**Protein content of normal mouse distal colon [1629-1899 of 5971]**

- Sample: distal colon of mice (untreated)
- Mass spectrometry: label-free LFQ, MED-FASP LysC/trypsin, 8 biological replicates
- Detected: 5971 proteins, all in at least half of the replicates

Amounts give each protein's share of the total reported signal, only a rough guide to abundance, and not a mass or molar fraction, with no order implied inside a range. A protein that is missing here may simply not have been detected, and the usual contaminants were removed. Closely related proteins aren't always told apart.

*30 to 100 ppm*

| gene name | protein id | name |
| --- | --- | --- |
| Abhd11 | Q8K4F5 | sn-1-specific diacylglycerol lipase ABHD11 |
| Abi1 | Q8CBW3 | Abl interactor 1 |
| Acot13 | Q9CQR4 | Acyl-coenzyme A thioesterase 13 |
| Acot2 | Q9QYR9 | Acyl-coenzyme A thioesterase 2, mitochondrial |
| Acot8 | P58137 | Acyl-coenzyme A thioesterase 8 |
| Acot9 | Q9R0X4 | Acyl-coenzyme A thioesterase 9, mitochondrial |
| Agk | Q9ESW4 | Acylglycerol kinase, mitochondrial |
| Ago2 | Q8CJG0 | Protein argonaute-2 |
| Ahnak2 | E9PYB0 |  |
| Aimp1 | P31230 | Aminoacyl tRNA synthase complex-interacting multifunctional protein 1 |
| Akap12 | Q9WTQ5 | A-kinase anchor protein 12 |
| Akap9 | Q70FJ1 | A-kinase anchor protein 9 |
| Akr1c12 | Q9JLI0 | Aldo-keto reductase a |
| Aldh5a1 | Q8BWF0 | Succinate-semialdehyde dehydrogenase, mitochondrial |
| Aldh7a1 | Q9DBF1 | Alpha-aminoadipic semialdehyde dehydrogenase |
| Amdhd2 | Q8JZV7 | N-acetylglucosamine-6-phosphate deacetylase |
| Apmap | Q9D7N9 | Adipocyte plasma membrane-associated protein |
| Aqp4 | P55088 | Aquaporin-4 |
| Armt1 | A6H630 | Damage-control phosphatase ARMT1 |
| Arrb1 | Q8BWG8 | Beta-arrestin-1 |
| Atad1 | Q9D5T0 | Outer mitochondrial transmembrane helix translocase |
| Atg7 | Q9D906 | Ubiquitin-like modifier-activating enzyme ATG7 |
| Atp5pf | P97450 | ATP synthase peripheral stalk subunit F6, mitochondrial |
| Atp6v1e1 | P50518 | V-type proton ATPase subunit E 1 |
| Aup1 | P70295 | Lipid droplet-regulating VLDL assembly factor AUP1 |
| B4galnt1 | Q09200 | Beta-1,4 N-acetylgalactosaminyltransferase 1 |
| Baiap2l1 | Q9DBJ3 | BAR/IMD domain-containing adapter protein 2-like 1 |
| Bclaf1 | Q8K019 | Bcl-2-associated transcription factor 1 |
| C1galt1c1 | Q9JMG2 | C1GALT1-specific chaperone 1 |
| Cbs | Q91WT9 | Cystathionine beta-synthase |
| Cbx3 | P23198 | Chromobox protein homolog 3 |
| Ccdc22 | Q9JIG7 | Coiled-coil domain-containing protein 22 |
| Cdc42bpb | Q7TT50 | Serine/threonine-protein kinase MRCK beta |
| Cds2 | Q99L43 | Phosphatidate cytidylyltransferase 2 |
| Ces1f | Q91WU0 | Carboxylesterase 1F |
| Ces2a | Q8QZR3 | Pyrethroid hydrolase Ces2a |
| Chmp5 | Q9D7S9 | Charged multivesicular body protein 5 |
| Chp1 | P61022 | Calcineurin B homologous protein 1 |
| Cisd2 | Q9CQB5 | CDGSH iron-sulfur domain-containing protein 2 |
| Ckap5 | A2AGT5 | Cytoskeleton-associated protein 5 |
| Clip2 | Q9Z0H8 | CAP-Gly domain-containing linker protein 2 |
| Cog3 | Q8CI04 | Conserved oligomeric Golgi complex subunit 3 |
| Cog4 | Q8R1U1 | Conserved oligomeric Golgi complex subunit 4 |
| Cog5 | Q8C0L8 | Conserved oligomeric Golgi complex subunit 5 |
| Col14a1 | Q80X19 | Collagen alpha-1(XIV) chain |
| Col5a1 | O88207 | Collagen alpha-1(V) chain |
| Comtd1 | Q8BIG7 | Catechol O-methyltransferase domain-containing protein 1 |
| Cops2 | P61202 | COP9 signalosome complex subunit 2 |
| Cops3 | O88543 | COP9 signalosome complex subunit 3 |
| Coq5 | Q9CXI0 | 2-methoxy-6-polyprenyl-1,4-benzoquinol methylase, mitochondrial |
| Coro7 | Q9D2V7 | Coronin-7 |
| Cpne1 | Q8C166 | Copine-1 |
| Cpsf1 | Q9EPU4 | Cleavage and polyadenylation specificity factor subunit 1 |
| Crmp1 | P97427 | Dihydropyrimidinase-related protein 1 |
| Csnk1a1 | Q8BK63 | Casein kinase I isoform alpha |
| Cstf2 | Q8BIQ5 | Cleavage stimulation factor subunit 2 |
| Cul1 | Q9WTX6 | Cullin-1 |
| Cyrib | Q921M7 | CYFIP-related Rac1 interactor B |
| Dazap1 | Q9JII5 | DAZ-associated protein 1 |
| Ddx39a | Q8VDW0 | ATP-dependent RNA helicase DDX39A |
| Dera | Q91YP3 | Deoxyribose-phosphate aldolase |
| Dlg1 | Q811D0 | Disks large homolog 1 |
| Dnajc10 | Q9DC23 | DnaJ homolog subfamily C member 10 |
| Dnajc3 | Q91YW3 | DnaJ homolog subfamily C member 3 |
| Drg1 | P32233 | Developmentally-regulated GTP-binding protein 1 |
| Dsc2 | P55292 | Desmocollin-2 |
| Efl1 | Q8C0D5 | Elongation factor-like GTPase 1 |
| Eif2b4 | Q61749 | Translation initiation factor eIF2B subunit delta |
| Eif3j1/Eif3j2 | Q3UGC7 | Eukaryotic translation initiation factor 3 subunit J-A |
| Eif3k | Q9DBZ5 | Eukaryotic translation initiation factor 3 subunit K |
| Eif4e | P63073 | Eukaryotic translation initiation factor 4E |
| Elapor1 | A2AFS3 | Endosome/lysosome-associated apoptosis and autophagy regulator 1 |
| Elob | P62869 | Elongin-B |
| Emd | O08579 | Emerin |
| Endog | O08600 | Endonuclease G, mitochondrial |
| Entpd2 | O55026 | Ectonucleoside triphosphate diphosphohydrolase 2 |
| Epb41l1 | Q9Z2H5 | Band 4.1-like protein 1 |
| Eps15l1 | Q60902 | Epidermal growth factor receptor substrate 15-like 1 |
| Ergic1 | Q9DC16 | Endoplasmic reticulum-Golgi intermediate compartment protein 1 |
| Ero1a | Q8R180 | ERO1-like protein alpha |
| F13a1 | Q8BH61 | Coagulation factor XIII A chain |
| Fabp2 | P55050 | Fatty acid-binding protein, intestinal |
| Fahd1 | Q8R0F8 | Oxaloacetate tautomerase FAHD1, mitochondrial |
| Fam3b | Q9D309 | Protein FAM3B |
| Fam83e | Q80XS7 | Protein FAM83E |
| Fis1 | Q9CQ92 | Mitochondrial fission 1 protein |
| Fut2 | Q9JL27 | Galactoside alpha-(1,2)-fucosyltransferase 2 |
| Gak | Q99KY4 | Cyclin-G-associated kinase |
| Galnt3 | P70419 | Polypeptide N-acetylgalactosaminyltransferase 3 |
| Gba1 | P17439 | Lysosomal acid glucosylceramidase |
| Gbp2 | Q9Z0E6 | Guanylate-binding protein 2 |
| Gc | P21614 | Vitamin D-binding protein |
| Gclc | P97494 | Glutamate--cysteine ligase catalytic subunit |
| Gclm | O09172 | Glutamate--cysteine ligase regulatory subunit |
| Gda | Q9R111 | Guanine deaminase |
| Gfm1 | Q8K0D5 | Elongation factor G, mitochondrial |
| Gfm2 | Q8R2Q4 | Ribosome-releasing factor 2, mitochondrial |
| Gga1 | Q8R0H9 | ADP-ribosylation factor-binding protein GGA1 |
| Gipc2 | Q9Z2H7 | PDZ domain-containing protein GIPC2 |
| Glrx | Q9QUH0 | Glutaredoxin-1 |
| Gnaq | P21279 | Guanine nucleotide-binding protein G(q) subunit alpha |
| Gnpnat1 | Q9JK38 | Glucosamine 6-phosphate N-acetyltransferase |
| Golga2 | Q921M4 | Golgin subfamily A member 2 |
| Golga3 | P55937 | Golgin subfamily A member 3 |
| Golga4 | Q91VW5 | Golgin subfamily A member 4 |
| Gpt | Q8QZR5 | Alanine aminotransferase 1 |
| Gsta1 | Q6P8Q0 | Glutathione S-transferase |
| Gsta3 | P30115 | Glutathione S-transferase A3 |
| Gsta4 | P24472 | Glutathione S-transferase A4 |
| Gstk1 | Q9DCM2 | Glutathione S-transferase kappa 1 |
| Gstt2 | Q61133 | Glutathione S-transferase theta-2 |
| Gusb | P12265 | Beta-glucuronidase |
| Gvin1 | Q80SU7 | Interferon-induced very large GTPase 1 |
| H2-K1 | P01901 | H-2 class I histocompatibility antigen, K-B alpha chain |
| H6pd | Q8CFX1 | GDH/6PGL endoplasmic bifunctional protein |
| Hagh | Q99KB8 | Hydroxyacylglutathione hydrolase, mitochondrial |
| Hdhd2 | Q3UGR5 | Haloacid dehalogenase-like hydrolase domain-containing protein 2 |
| Hgs | Q99LI8 | Hepatocyte growth factor-regulated tyrosine kinase substrate |
| Hip1r | Q9JKY5 | Huntingtin-interacting protein 1-related protein |
| Hmgcs1 | Q8JZK9 | Hydroxymethylglutaryl-CoA synthase, cytoplasmic |
| Hnrnph2 | P70333 | Heterogeneous nuclear ribonucleoprotein H2 |
| Igf2r | Q07113 | Cation-independent mannose-6-phosphate receptor |
| Il1rn | P25085 | Interleukin-1 receptor antagonist protein |
| Ilf3 | Q9Z1X4 | Interleukin enhancer-binding factor 3 |
| Impdh2 | P24547 | Inosine-5'-monophosphate dehydrogenase 2 |
| Ints7 | Q7TQK1 | Integrator complex subunit 7 |
| Ipo9 | Q91YE6 | Importin-9 |
| Irgm1 | Q60766 | Immunity-related GTPase family M protein 1 |
| Ist1 | Q9CX00 | IST1 homolog |
| Kdm1a | Q6ZQ88 | Lysine-specific histone demethylase 1A |
| Kgd4 | Q9CQX8 | Alpha-ketoglutarate dehydrogenase component 4 |
| Kiaa2013 | Q91X21 | Uncharacterized protein KIAA2013 |
| Kras | P32883 | GTPase KRas |
| Ktn1 | Q61595 | Kinectin |
| Lama4 | P97927 | Laminin subunit alpha-4 |
| Lemd2 | Q6DVA0 | LEM domain-containing protein 2 |
| Lims1 | Q99JW4 | LIM and senescent cell antigen-like-containing domain protein 1 |
| Lin7c | O88952 | Protein lin-7 homolog C |
| Lnpk | Q7TQ95 | Endoplasmic reticulum junction formation protein lunapark |
| Ltn1 | Q6A009 | E3 ubiquitin-protein ligase listerin |
| Luc7l2 | Q7TNC4 | Putative RNA-binding protein Luc7-like 2 |
| Lypla1 | P97823 | Acyl-protein thioesterase 1 |
| M6pr | P24668 | Cation-dependent mannose-6-phosphate receptor |
| Magoh/Magohb | P61327 | Protein mago nashi homolog |
| Man2b1 | O09159 | Lysosomal alpha-mannosidase |
| Mapk13 | Q9Z1B7 | Mitogen-activated protein kinase 13 |
| Mapk14 | P47811 | Mitogen-activated protein kinase 14 |
| Mat2b | Q99LB6 | Methionine adenosyltransferase 2 subunit beta |
| Mecp2 | Q9Z2D6 | Methyl-CpG-binding protein 2 |
| Mgam2-ps | A0A571BDS5 | Sucrase-isomaltase, intestinal |
| Micos10 | Q7TNS2 | MICOS complex subunit Mic10 |
| Mrpl39 | Q9JKF7 | Large ribosomal subunit protein mL39 |
| Myadm | O35682 | Myeloid-associated differentiation marker |
| Mydgf | Q9CPT4 | Myeloid-derived growth factor |
| Myo1e | E9Q634 | Unconventional myosin-Ie |
| Myo5c | E9Q1F5 | Unconventional myosin-Va |
| Naxd | Q9CZ42 | ATP-dependent (S)-NAD(P)H-hydrate dehydratase |
| Nbeal2 | Q6ZQA0 | Neurobeachin-like protein 2 |
| Ncbp1 | Q3UYV9 | Nuclear cap-binding protein subunit 1 |
| Ndrg3 | Q9QYF9 | Protein NDRG3 |
| Ndufa3 | Q9CQ91 | NADH dehydrogenase [ubiquinone] 1 alpha subcomplex subunit 3 |
| Ndufs5 | Q99LY9 | NADH dehydrogenase [ubiquinone] iron-sulfur protein 5 |
| Nectin2 | P32507 | Nectin-2 |
| Nlrp6 | Q91WS2 | NACHT, LRR and PYD domains-containing protein 6 |
| Nme3 | Q9WV85 | Nucleoside diphosphate kinase 3 |
| Npepl1 | Q6NSR8 | Probable aminopeptidase NPEPL1 |
| Nsdhl | Q9R1J0 | Sterol-4-alpha-carboxylate 3-dehydrogenase, decarboxylating |
| Nudt21 | Q9CQF3 | Cleavage and polyadenylation specificity factor subunit 5 |
| Nup133 | Q8R0G9 | Nuclear pore complex protein Nup133 |
| Nup160 | Q9Z0W3 | Nuclear pore complex protein Nup160 |
| Nxpe4 | Q52KP5 | NXPE family member 4 |
| Ogt | Q8CGY8 | UDP-N-acetylglucosamine--peptide N-acetylglucosaminyltransferase 110 kDa subunit |
| Ostf1 | Q62422 | Osteoclast-stimulating factor 1 |
| Oxsr1 | Q6P9R2 | Serine/threonine-protein kinase OSR1 |
| Pabpc4 | Q6PHQ9 | Polyadenylate-binding protein |
| Parp4 | E9PYK3 | Protein mono-ADP-ribosyltransferase PARP4 |
| Pcyox1 | Q9CQF9 | Prenylcysteine oxidase 1 |
| Pdcd6 | P12815 | Programmed cell death protein 6 |
| Pds5a | Q6A026 | Sister chromatid cohesion protein PDS5 homolog A |
| Pelp1 | Q9DBD5 | Proline-, glutamic acid- and leucine-rich protein 1 |
| Pgrmc1 | O55022 | Membrane-associated progesterone receptor component 1 |
| Pgrmc2 | Q80UU9 | Membrane-associated progesterone receptor component 2 |
| Pla2g4a | P47713 | Cytosolic phospholipase A2 |
| Plbd1 | Q8VCI0 | Phospholipase B-like 1 |
| Plpbp | Q9Z2Y8 | Pyridoxal phosphate homeostasis protein |
| Polr2a | P08775 | DNA-directed RNA polymerase II subunit RPB1 |
| Ppif | Q99KR7 | Peptidyl-prolyl cis-trans isomerase F, mitochondrial |
| Preb | Q9WUQ2 | Guanine nucleotide-exchange factor SEC12 |
| Prkaa1 | Q5EG47 | 5'-AMP-activated protein kinase catalytic subunit alpha-1 |
| Prpf6 | Q91YR7 | Pre-mRNA-processing factor 6 |
| Psmd4 | O35226 | 26S proteasome non-ATPase regulatory subunit 4 |
| Psme3 | P61290 | Proteasome activator complex subunit 3 |
| Ptgs1 | P22437 | Prostaglandin G/H synthase 1 |
| Ptpa | P58389 | Serine/threonine-protein phosphatase 2A activator |
| Pts | Q9R1Z7 | 6-pyruvoyl tetrahydrobiopterin synthase |
| Rab1b | Q9D1G1 | Ras-related protein Rab-1B |
| Rab25 | Q9WTL2 | Ras-related protein Rab-25 |
| Rab8a | P55258 | Ras-related protein Rab-8A |
| Rap1gds1 | E9Q912 | Rap1 GTPase-GDP dissociation stimulator 1 |
| Rbm25 | B2RY56 | RNA-binding protein 25 |
| Relch | Q148V7 | RAB11-binding protein RELCH |
| Rhog | P84096 | Rho-related GTP-binding protein RhoG |
| Rock2 | P70336 | Rho-associated protein kinase 2 |
| Rpl3l | E9PWZ3 | Large ribosomal subunit protein uL3-like |
| Rps29 | P62274 | Small ribosomal subunit protein uS14 |
| S100a1 | P56565 | Protein S100-A1 |
| Satb2 | Q8VI24 | DNA-binding protein SATB2 |
| Sdf4 | Q61112 | 45 kDa calcium-binding protein |
| Sec11c | Q9D8V7 | Signal peptidase complex catalytic subunit SEC11C |
| Sec16a | E9QAT4 | Protein transport protein Sec16A |
| Sec24a | Q3U2P1 | Protein transport protein Sec24A |
| Sec24b | Q80ZX0 | SEC24 homolog B, COPII coat complex component |
| Sf3a3 | Q9D554 | Splicing factor 3A subunit 3 |
| Sgpl1 | Q8R0X7 | Sphingosine-1-phosphate lyase 1 |
| Sh3bgrl3 | Q91VW3 | SH3 domain-binding glutamic acid-rich-like protein 3 |
| Skic3 | F8VPK0 | Superkiller complex protein 3 |
| Slc12a7 | Q9WVL3 | Solute carrier family 12 member 7 |
| Slc27a4 | Q91VE0 | Long-chain fatty acid transport protein 4 |
| Slc4a7 | A0A286YCX2 | Anion exchange protein |
| Slk | O54988 | STE20-like serine/threonine-protein kinase |
| Smpd3 | Q9JJY3 | Sphingomyelin phosphodiesterase 3 |
| Snrpg | P62309 | Small nuclear ribonucleoprotein G |
| Snrpn/Snrpb | P63163 | Small nuclear ribonucleoprotein-associated protein N |
| Sntb2 | Q61235 | Beta-2-syntrophin |
| Snx9 | Q91VH2 | Sorting nexin-9 |
| Sorbs2 | Q3UTJ2 | Sorbin and SH3 domain-containing protein 2 |
| Spcs2 | Q9CYN2 | Signal peptidase complex subunit 2 |
| Sphk2 | Q9JIA7 | Sphingosine kinase 2 |
| Src | P05480 | Proto-oncogene tyrosine-protein kinase Src |
| Srp54 | P14576 | Signal recognition particle subunit SRP54 |
| Ssbp1 | Q9CYR0 | Single-stranded DNA-binding protein, mitochondrial |
| Ssr4 | Q62186 | Translocon-associated protein subunit delta |
| Stk24 | Q99KH8 | Serine/threonine-protein kinase 24 |
| Sugt1 | Q9CX34 | Protein SGT1 homolog |
| Supt5h | O55201 | Transcription elongation factor SPT5 |
| Susd2 | Q9DBX3 | Sushi domain-containing protein 2 |
| Synj2bp | Q9D6K5 | Synaptojanin-2-binding protein |
| Synpo2 | Q91YE8 | Synaptopodin-2 |
| Tapbp | Q9R233 | Tapasin |
| Tars2 | Q3UQ84 | Threonine--tRNA ligase, mitochondrial |
| Tbca | P48428 | Tubulin-specific chaperone A |
| Tbcb | Q9D1E6 | Tubulin-folding cofactor B |
| Tcea1 | P10711 | Transcription elongation factor A protein 1 |
| Tcerg1 | Q8CGF7 | Transcription elongation regulator 1 |
| Thnsl2 | Q80W22 | Threonine synthase-like 2 |
| Thop1 | Q8C1A5 | Thimet oligopeptidase |
| Timm13 | P62075 | Mitochondrial import inner membrane translocase subunit Tim13 |
| Timm50 | Q9D880 | Mitochondrial import inner membrane translocase subunit TIM50 |
| Tmed3 | Q78IS1 | Transmembrane emp24 domain-containing protein 3 |
| Tmem33 | Q9CR67 | Transmembrane protein 33 |
| Tmem43 | Q9DBS1 | Transmembrane protein 43 |
| Tom1 | O88746 | Target of Myb1 membrane trafficking protein |
| Tomm40 | Q9QYA2 | Mitochondrial import receptor subunit TOM40 homolog |
| Tor1aip2 | Q8BYU6 | Torsin-1A-interacting protein 2 |
| Trim25 | Q61510 | E3 ubiquitin/ISG15 ligase TRIM25 |
| Trip12 | G5E870 | E3 ubiquitin-protein ligase TRIP12 |
| Trmt112 | Q9DCG9 | Multifunctional methyltransferase subunit TRM112-like protein |
| Trpm4 | Q7TN37 | Transient receptor potential cation channel subfamily M member 4 |
| Tsfm | Q9CZR8 | Elongation factor Ts, mitochondrial |
| Tuba1a/Tuba3a | P68369 | Tubulin alpha-1A chain |
| Tubb6 | Q922F4 | Tubulin beta-6 chain |
| Uap1l1 | Q3TW96 | UDP-N-acetylhexosamine pyrophosphorylase-like protein 1 |
| Ube2k | P61087 | Ubiquitin-conjugating enzyme E2 K |
| Ufc1 | Q9CR09 | Ubiquitin-fold modifier-conjugating enzyme 1 |
| Ufl1 | Q8CCJ3 | E3 UFM1-protein ligase 1 |
| Unc45a | Q99KD5 | Protein unc-45 homolog A |
| Upp1 | P52624 | Uridine phosphorylase 1 |
| Urod | P70697 | Uroporphyrinogen decarboxylase |
| Vps25 | Q9CQ80 | Vacuolar protein-sorting-associated protein 25 |
| Zc3h15 | Q3TIV5 | Zinc finger CCCH domain-containing protein 15 |
| Zyx | Q62523 | Zyxin |